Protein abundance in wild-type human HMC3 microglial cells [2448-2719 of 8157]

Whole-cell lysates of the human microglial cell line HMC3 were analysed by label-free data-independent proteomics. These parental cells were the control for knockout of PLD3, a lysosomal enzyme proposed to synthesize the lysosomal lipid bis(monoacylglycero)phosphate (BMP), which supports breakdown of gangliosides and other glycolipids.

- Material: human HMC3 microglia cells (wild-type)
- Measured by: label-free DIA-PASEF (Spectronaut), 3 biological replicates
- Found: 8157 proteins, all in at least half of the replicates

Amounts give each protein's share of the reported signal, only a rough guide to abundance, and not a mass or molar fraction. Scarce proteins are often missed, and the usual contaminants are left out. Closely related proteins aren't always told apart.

| rank | gene | protein | share (ppm) |
| --- | --- | --- | --- |
| 2448 | TBL2 | Transducin beta-like protein 2 | 73 |
| 2449 | NIF3L1 | NIF3-like protein 1 | 73 |
| 2450 | ORC4 | Origin recognition complex subunit 4 | 73 |
| 2451 | RAB34 | Ras-related protein Rab-34 | 73 |
| 2452 | SART3 | Spliceosome associated factor 3, U4/U6 recycling protein | 73 |
| 2453 | TTI2 | TELO2-interacting protein 2 | 73 |
| 2454 | ABCC1 | Multidrug resistance-associated protein 1 | 73 |
| 2455 | UHRF1 | E3 ubiquitin-protein ligase UHRF1 | 73 |
| 2456 | BAG3 | BAG family molecular chaperone regulator 3 | 72 |
| 2457 | LIN7C | Protein lin-7 homolog C | 72 |
| 2458 | CBL | E3 ubiquitin-protein ligase CBL | 72 |
| 2459 | ACSF2 | Medium-chain acyl-CoA ligase ACSF2, mitochondrial | 72 |
| 2460 | FKBP9 | Peptidyl-prolyl cis-trans isomerase FKBP9 | 72 |
| 2461 | B7Z2P6 | Peroxisomal biogenesis factor 19 | 72 |
| 2462 | CEP120 | Centrosomal protein of 120 kDa | 72 |
| 2463 | B7Z8Y3 | cDNA FLJ61696, highly similar to Double-stranded RNA-specific adenosine deaminase | 72 |
| 2464 | NEK1 | Serine/threonine-protein kinase Nek1 | 72 |
| 2465 | GYS1 | Glycogen [starch] synthase, muscle | 72 |
| 2466 | NRBP1 | Nuclear receptor-binding protein | 72 |
| 2467 | PPP3CA | Protein phosphatase 3 catalytic subunit alpha | 72 |
| 2468 | MET | Hepatocyte growth factor receptor | 72 |
| 2469 | ARHGEF7 | Rho guanine nucleotide exchange factor 7 | 72 |
| 2470 | FMR1 | Fragile X messenger ribonucleoprotein 1 | 72 |
| 2471 | CWC22 | Pre-mRNA-splicing factor CWC22 homolog | 72 |
| 2472 | WASH3P/WASH2P | Putative WAS protein family homolog 3 | 72 |
| 2473 | GAR1 | H/ACA ribonucleoprotein complex subunit 1 | 71 |
| 2474 | GABPA | GA-binding protein alpha chain | 71 |
| 2475 | STAT2 | Signal transducer and activator of transcription 2 | 71 |
| 2476 | MINPP1 | Multiple inositol polyphosphate phosphatase 1 | 71 |
| 2477 | RCCD1 | RCC1 domain-containing protein 1 | 71 |
| 2478 | ARL2 | ADP-ribosylation factor-like protein 2 | 71 |
| 2479 | RBM42 | RNA-binding protein 42 | 71 |
| 2480 | HMG20A | High mobility group protein 20A | 71 |
| 2481 | HYPK | Huntingtin-interacting protein K | 71 |
| 2482 | STAMBP | STAM-binding protein | 71 |
| 2483 | SEH1L | Nucleoporin SEH1 | 71 |
| 2484 | TES | Testin | 71 |
| 2485 | KDM5C | Lysine-specific demethylase 5C | 71 |
| 2486 | PPP2R5C | Serine/threonine-protein phosphatase 2A 56 kDa regulatory subunit gamma isoform | 71 |
| 2487 | STAM2 | Signal transducing adapter molecule 2 | 71 |
| 2488 | GM2A | Ganglioside GM2 activator | 71 |
| 2489 | LTN1 | E3 ubiquitin-protein ligase listerin | 71 |
| 2490 | DMAC1 | Distal membrane-arm assembly complex protein 1 | 71 |
| 2491 | NDUFAF2 | NADH dehydrogenase [ubiquinone] 1 alpha subcomplex assembly factor 2 | 71 |
| 2492 | SDC4 | Syndecan-4 | 70 |
| 2493 | NDUFA13 | NADH dehydrogenase [ubiquinone] 1 alpha subcomplex subunit 13 | 70 |
| 2494 | OXA1L | Mitochondrial inner membrane protein OXA1L | 70 |
| 2495 | SPTLC2 | Serine palmitoyltransferase 2 | 70 |
| 2496 | OBSL1 | Obscurin-like protein 1 | 70 |
| 2497 | GGCT | Gamma-glutamylcyclotransferase | 70 |
| 2498 | L2HGDH | L-2-hydroxyglutarate dehydrogenase, mitochondrial | 70 |
| 2499 | SDHAF2 | Succinate dehydrogenase assembly factor 2, mitochondrial | 70 |
| 2500 | RABGAP1 | Rab GTPase-activating protein 1 | 70 |
| 2501 | HSPG2 | Heparan sulfate proteoglycan 2 (Perlecan), isoform CRA_b | 70 |
| 2502 | PPM1F | Protein phosphatase 1F | 70 |
| 2503 | CUL1 | Cullin-1 | 70 |
| 2504 | GTF3C2 | General transcription factor 3C polypeptide 2 | 70 |
| 2505 | CORO1A | Coronin-1A | 70 |
| 2506 | FNTA | Protein farnesyltransferase/geranylgeranyltransferase type-1 subunit alpha | 70 |
| 2507 | ACAA1 | 3-ketoacyl-CoA thiolase, peroxisomal | 70 |
| 2508 | SAR1B | Small COPII coat GTPase SAR1B | 70 |
| 2509 | QDPR | Dihydropteridine reductase | 70 |
| 2510 | CDK2AP1 | Cyclin-dependent kinase 2-associated protein 1 | 70 |
| 2511 | NCKIPSD | NCK-interacting protein with SH3 domain | 70 |
| 2512 | METTL3 | N(6)-adenosine-methyltransferase catalytic subunit METTL3 | 70 |
| 2513 | DENR | Density-regulated protein | 70 |
| 2514 | SCAF8 | SR-related and CTD-associated factor 8 | 70 |
| 2515 | RUFY1 | RUN and FYVE domain-containing protein 1 | 70 |
| 2516 | INCENP | Inner centromere protein | 70 |
| 2517 | GCAT | 2-amino-3-ketobutyrate coenzyme A ligase, mitochondrial | 70 |
| 2518 | DGKA | Diacylglycerol kinase alpha | 69 |
| 2519 | ACSS2 | Acetyl-coenzyme A synthetase, cytoplasmic | 69 |
| 2520 | USP24 | Ubiquitin carboxyl-terminal hydrolase 24 | 69 |
| 2521 | MOV10 | Helicase MOV-10 | 69 |
| 2522 | STK39 | non-specific serine/threonine protein kinase | 69 |
| 2523 | ETHE1 | Persulfide dioxygenase ETHE1, mitochondrial | 69 |
| 2524 | CCDC22 | Coiled-coil domain-containing protein 22 | 69 |
| 2525 | ACOT1 | Acyl-coenzyme A thioesterase 1 | 69 |
| 2526 | ACTR1B | Beta-centractin | 69 |
| 2527 | GTF2E1 | General transcription factor IIE subunit 1 | 69 |
| 2528 | DDB2 | DNA damage-binding protein 2 | 69 |
| 2529 | FAH | Fumarylacetoacetase | 69 |
| 2530 | SMAD2 | Mothers against decapentaplegic homolog 2 | 69 |
| 2531 | AFG3L2 | Mitochondrial inner membrane m-AAA protease component AFG3L2 | 69 |
| 2532 | AP1S1 | AP-1 complex subunit sigma-1A | 69 |
| 2533 | NDUFA12 | NADH dehydrogenase [ubiquinone] 1 alpha subcomplex subunit 12 | 69 |
| 2534 | FKBP15 | FK506-binding protein 15 | 69 |
| 2535 | RAB18 | Ras-related protein Rab-18 | 69 |
| 2536 | LMAN1 | Protein ERGIC-53 | 69 |
| 2537 | COIL | Coilin | 69 |
| 2538 | CUSTOS | Protein CUSTOS | 69 |
| 2539 | COA6 | Cytochrome c oxidase assembly factor 6 homolog | 69 |
| 2540 | LLPH | Protein LLP homolog | 69 |
| 2541 | DNAJA4 | DnaJ homolog subfamily A member 4 | 69 |
| 2542 | GINS1 | DNA replication complex GINS protein PSF1 | 69 |
| 2543 | RAMAC | RNA guanine-N7 methyltransferase activating subunit | 69 |
| 2544 | PDPR | Pyruvate dehydrogenase phosphatase regulatory subunit, mitochondrial | 69 |
| 2545 | MED23 | Mediator of RNA polymerase II transcription subunit 23 | 69 |
| 2546 | ECD | Protein ecdysoneless homolog | 68 |
| 2547 | NF1 | Neurofibromin | 68 |
| 2548 | LAS1L | Ribosomal biogenesis protein LAS1L | 68 |
| 2549 | ATP6V1D | V-type proton ATPase subunit D | 68 |
| 2550 | NUDCD2 | NudC domain-containing protein 2 | 68 |
| 2551 | FAHD2A | Oxaloacetate tautomerase FAHD2A, mitochondrial | 68 |
| 2552 | MYO18A | Unconventional myosin-XVIIIa | 68 |
| 2553 | SNRPB2 | U2 small nuclear ribonucleoprotein B'' | 68 |
| 2554 | TMX1 | Thioredoxin-related transmembrane protein 1 | 68 |
| 2555 | PSMG2 | Proteasome assembly chaperone 2 | 68 |
| 2556 | TMEM109 | Voltage-gated monoatomic cation channel TMEM109 | 68 |
| 2557 | UNG | Uracil-DNA glycosylase | 68 |
| 2558 | CASP7 | Caspase-7 | 68 |
| 2559 | IDH3G | Isocitrate dehydrogenase [NAD] subunit gamma, mitochondrial | 68 |
| 2560 | MRPS30 | Large ribosomal subunit protein mL65 | 68 |
| 2561 | TIMM17B | Mitochondrial import inner membrane translocase subunit Tim17-B | 68 |
| 2562 | IRF2BPL | Probable E3 ubiquitin-protein ligase IRF2BPL | 68 |
| 2563 | UTP6 | U3 small nucleolar RNA-associated protein 6 homolog | 68 |
| 2564 | FAM114A2 | Protein FAM114A2 | 68 |
| 2565 | UTP18 | U3 small nucleolar RNA-associated protein 18 homolog | 68 |
| 2566 | TMTC3 | Protein O-mannosyl-transferase TMTC3 | 68 |
| 2567 | PALS1 | Protein PALS1 | 68 |
| 2568 | DOCK4 | Dedicator of cytokinesis protein 4 | 68 |
| 2569 | NAGA | Alpha-N-acetylgalactosaminidase | 68 |
| 2570 | RETREG3 | Reticulophagy regulator 3 | 67 |
| 2571 | SPR | Sepiapterin reductase | 67 |
| 2572 | ECE1 | Endothelin-converting enzyme 1 | 67 |
| 2573 | APIP | Methylthioribulose-1-phosphate dehydratase | 67 |
| 2574 | P3H1 | Prolyl 3-hydroxylase 1 | 67 |
| 2575 | RAB11FIP1 | Rab11 family-interacting protein 1 | 67 |
| 2576 | NUDT16L1 | Tudor-interacting repair regulator protein | 67 |
| 2577 | KIF15 | Kinesin-like protein KIF15 | 67 |
| 2578 | CDC23 | Cell division cycle protein 23 homolog | 67 |
| 2579 | INTS9 | Integrator complex subunit 9 | 67 |
| 2580 | PPFIA1 | Liprin-alpha-1 | 67 |
| 2581 | DNAJB11 | DnaJ homolog subfamily B member 11 | 67 |
| 2582 | SUN2 | SUN domain-containing protein 2 | 67 |
| 2583 | PIGT | Phosphatidylinositol glycan anchor biosynthesis class T | 67 |
| 2584 | AACS | Acetoacetyl-CoA synthetase | 67 |
| 2585 | BCL7B | B-cell CLL/lymphoma 7 protein family member B | 67 |
| 2586 | SNX3 | Sorting nexin-3 | 67 |
| 2587 | B4E074 | Notchless protein homolog 1 | 67 |
| 2588 | SMG1 | Serine/threonine-protein kinase SMG1 | 67 |
| 2589 | AK4 | Adenylate kinase 4, mitochondrial | 67 |
| 2590 | THYN1 | Thymocyte nuclear protein 1 | 67 |
| 2591 | DRAP1 | Dr1-associated corepressor | 67 |
| 2592 | WDR74 | WD repeat-containing protein 74 | 66 |
| 2593 | RIPK1 | Receptor-interacting serine/threonine-protein kinase 1 | 66 |
| 2594 | RING1 | E3 ubiquitin-protein ligase RING1 | 66 |
| 2595 | FANCD2 | Fanconi anemia group D2 protein | 66 |
| 2596 | PCLAF | PCNA-associated factor | 66 |
| 2597 | ARHGEF10 | Rho guanine nucleotide exchange factor 10 | 66 |
| 2598 | ARPC1B | Actin-related protein 2/3 complex subunit 1B | 66 |
| 2599 | CDC42BPB | non-specific serine/threonine protein kinase | 66 |
| 2600 | CCDC124 | Coiled-coil domain-containing protein 124 | 66 |
| 2601 | TMEM192 | Transmembrane protein 192 | 66 |
| 2602 | IFI16 | Gamma-interferon-inducible protein 16 | 66 |
| 2603 | POLD3 | DNA polymerase delta subunit 3 | 66 |
| 2604 | PALM | Paralemmin-1 | 66 |
| 2605 | CENPM | Centromere protein M | 65 |
| 2606 | ARFIP1 | Arfaptin-1 | 65 |
| 2607 | PRCC | Proline-rich protein PRCC | 65 |
| 2608 | EXOC2 | Exocyst complex component 2 | 65 |
| 2609 | COMMD9 | COMM domain-containing protein 9 | 65 |
| 2610 | MORF4L2 | Mortality factor 4-like protein 2 | 65 |
| 2611 | CDC42EP1 | Cdc42 effector protein 1 | 65 |
| 2612 | RPS6KA5 | Ribosomal protein S6 kinase alpha-5 | 65 |
| 2613 | VAMP3 | Vesicle-associated membrane protein 3 | 65 |
| 2614 | DDX10 | Probable ATP-dependent RNA helicase DDX10 | 65 |
| 2615 | A0A1P7ZIM8 | LMO7b | 65 |
| 2616 | CRELD2 | Protein disulfide isomerase CRELD2 | 65 |
| 2617 | SMG9 | Nonsense-mediated mRNA decay factor SMG9 | 65 |
| 2618 | TGFBRAP1 | Transforming growth factor-beta receptor-associated protein 1 | 65 |
| 2619 | NDUFS4 | NADH dehydrogenase [ubiquinone] iron-sulfur protein 4, mitochondrial | 65 |
| 2620 | CCDC59 | Thyroid transcription factor 1-associated protein 26 | 65 |
| 2621 | PPIH | Peptidyl-prolyl cis-trans isomerase H | 65 |
| 2622 | RRP9 | U3 small nucleolar RNA-interacting protein 2 | 65 |
| 2623 | FN3KRP | Ketosamine-3-kinase | 65 |
| 2624 | MTA3 | Metastasis-associated protein MTA3 | 65 |
| 2625 | LEMD2 | LEM domain-containing protein 2 | 65 |
| 2626 | SPC25 | Kinetochore protein Spc25 | 64 |
| 2627 | ZNF638 | Zinc finger protein 638 | 64 |
| 2628 | UBFD1 | Ubiquitin domain-containing protein UBFD1 | 64 |
| 2629 | P3H4 | Endoplasmic reticulum protein SC65 | 64 |
| 2630 | RAD50 | DNA repair protein RAD50 | 64 |
| 2631 | BAZ1A | Bromodomain adjacent to zinc finger domain protein 1A | 64 |
| 2632 | BAG5 | BAG family molecular chaperone regulator 5 | 64 |
| 2633 | TRAF6 | TNF receptor-associated factor 6 | 64 |
| 2634 | MYDGF | Myeloid-derived growth factor | 64 |
| 2635 | DNAJB12 | DnaJ homolog subfamily B member 12 | 64 |
| 2636 | LARP4 | La-related protein 4 | 64 |
| 2637 | OAS3 | 2'-5'-oligoadenylate synthase 3 | 64 |
| 2638 | FAM83D | Protein FAM83D | 64 |
| 2639 | AHCTF1 | Protein ELYS | 64 |
| 2640 | TBL1X | F-box-like/WD repeat-containing protein TBL1X | 64 |
| 2641 | RAB11FIP5 | RAB11 family interacting protein 5 | 64 |
| 2642 | TFB2M | Dimethyladenosine transferase 2, mitochondrial | 64 |
| 2643 | B3KY51 | cDNA FLJ46863 fis, clone UTERU3011558 | 64 |
| 2644 | PPIF | Peptidyl-prolyl cis-trans isomerase F, mitochondrial | 64 |
| 2645 | NPEPL1 | Probable aminopeptidase NPEPL1 | 64 |
| 2646 | PYCR3 | Pyrroline-5-carboxylate reductase 3 | 64 |
| 2647 | SH2D4A | SH2 domain-containing protein 4A | 64 |
| 2648 | SPECC1 | Cytospin-B | 64 |
| 2649 | RBM5 | RNA-binding protein 5 | 64 |
| 2650 | DCBLD2 | Discoidin, CUB and LCCL domain-containing protein 2 | 64 |
| 2651 | WDR33 | pre-mRNA 3' end processing protein WDR33 | 64 |
| 2652 | NOP14 | Nucleolar protein 14 | 64 |
| 2653 | NOL10 | Nucleolar protein 10 | 63 |
| 2654 | GTF3C3 | General transcription factor 3C polypeptide 3 | 63 |
| 2655 | PIK3R4 | Phosphoinositide 3-kinase regulatory subunit 4 | 63 |
| 2656 | SSR3 | Translocon-associated protein subunit gamma | 63 |
| 2657 | SDCBP | Syntenin-1 | 63 |
| 2658 | RETSAT | All-trans-retinol 13,14-reductase | 63 |
| 2659 | PPM1B | Protein phosphatase 1B | 63 |
| 2660 | PTPN12 | Tyrosine-protein phosphatase non-receptor type 12 | 63 |
| 2661 | BGN | Biglycan | 63 |
| 2662 | BCAT2 | Branched-chain-amino-acid aminotransferase, mitochondrial | 63 |
| 2663 | NRP1 | Neuropilin-1 | 63 |
| 2664 | ATP5MK | ATP synthase F(0) complex subunit k, mitochondrial | 63 |
| 2665 | NCBP3 | Nuclear cap-binding protein subunit 3 | 63 |
| 2666 | RNF20 | E3 ubiquitin-protein ligase BRE1A | 63 |
| 2667 | A0A384MDZ1 | Epididymis secretory sperm binding protein | 63 |
| 2668 | ASCC2 | Activating signal cointegrator 1 complex subunit 2 | 63 |
| 2669 | PARG | Poly(ADP-ribose) glycohydrolase | 63 |
| 2670 | NDUFA4 | Cytochrome c oxidase subunit NDUFA4 | 63 |
| 2671 | SAFB2 | Scaffold attachment factor B2 | 63 |
| 2672 | SPCS2 | Signal peptidase complex subunit 2 | 63 |
| 2673 | MTFR1L | Mitochondrial fission regulator 1-like | 63 |
| 2674 | BOLA1 | BolA-like protein 1 | 63 |
| 2675 | FBLN2 | Fibulin-2 | 63 |
| 2676 | NOM1 | Nucleolar MIF4G domain-containing protein 1 | 63 |
| 2677 | PARN | Poly(A)-specific ribonuclease PARN | 63 |
| 2678 | UTRN | Utrophin | 63 |
| 2679 | MRFAP1 | MORF4 family-associated protein 1 | 63 |
| 2680 | RBM7 | RNA-binding protein 7 | 63 |
| 2681 | GPRIN1 | G protein-regulated inducer of neurite outgrowth 1 | 63 |
| 2682 | INPP5F | Phosphatidylinositide phosphatase SAC2 | 63 |
| 2683 | KANK2 | KN motif and ankyrin repeat domain-containing protein 2 | 63 |
| 2684 | ERC1 | ELKS/Rab6-interacting/CAST family member 1 | 63 |
| 2685 | CHMP5 | Charged multivesicular body protein 5 | 63 |
| 2686 | OTUD4 | OTU domain-containing protein 4 | 63 |
| 2687 | USP48 | Ubiquitin carboxyl-terminal hydrolase 48 | 63 |
| 2688 | PRKAA1 | 5'-AMP-activated protein kinase catalytic subunit alpha-1 | 63 |
| 2689 | MTOR | Serine/threonine-protein kinase mTOR | 63 |
| 2690 | AP3M1 | AP-3 complex subunit mu-1 | 63 |
| 2691 | MST024 | C12orf10 protein | 63 |
| 2692 | RBM28 | RNA-binding protein 28 | 63 |
| 2693 | MRPL58 | Large ribosomal subunit protein mL62 | 63 |
| 2694 | NECAP2 | Adaptin ear-binding coat-associated protein 2 | 63 |
| 2695 | KPNA1 | Importin subunit alpha-5 | 63 |
| 2696 | SBDS | Ribosome maturation protein SBDS | 63 |
| 2697 | COX7C | Cytochrome c oxidase subunit 7C, mitochondrial | 62 |
| 2698 | ABHD14B | Putative protein-lysine deacylase ABHD14B | 62 |
| 2699 | ATL2 | Atlastin-2 | 62 |
| 2700 | VPS13A | Intermembrane lipid transfer protein VPS13A | 62 |
| 2701 | MRPS28 | Small ribosomal subunit protein bS1m | 62 |
| 2702 | RANBP9 | Ran-binding protein 9 | 62 |
| 2703 | MED10 | Mediator of RNA polymerase II transcription subunit 10 | 62 |
| 2704 | STRN3 | Striatin-3 | 62 |
| 2705 | DUSP12 | Dual specificity protein phosphatase 12 | 62 |
| 2706 | L3HYPDH | Trans-3-hydroxy-L-proline dehydratase | 62 |
| 2707 | NF2 | Merlin | 62 |
| 2708 | USP22 | Ubiquitin carboxyl-terminal hydrolase 22 | 62 |
| 2709 | SH3BP1 | SH3 domain-binding protein 1 | 62 |
| 2710 | PPP1R13L | RelA-associated inhibitor | 62 |
| 2711 | ALDH3A2 | Aldehyde dehydrogenase family 3 member A2 | 62 |
| 2712 | DBT | Lipoamide acyltransferase component of branched-chain alpha-keto acid dehydrogenase complex, mitochondrial | 62 |
| 2713 | MFSD10 | Major facilitator superfamily domain-containing protein 10 | 62 |
| 2714 | RIOX2 | Ribosomal oxygenase 2 | 62 |
| 2715 | IMPA1 | Inositol monophosphatase 1 | 62 |
| 2716 | MPDZ | Multiple PDZ domain protein | 62 |
| 2717 | RABEP1 | Rab GTPase-binding effector protein 1 | 62 |
| 2718 | B4DVR4 | cDNA FLJ60912, highly similar to Vinexin | 62 |
| 2719 | CSTF2T | Cleavage stimulation factor subunit 2 tau variant | 62 |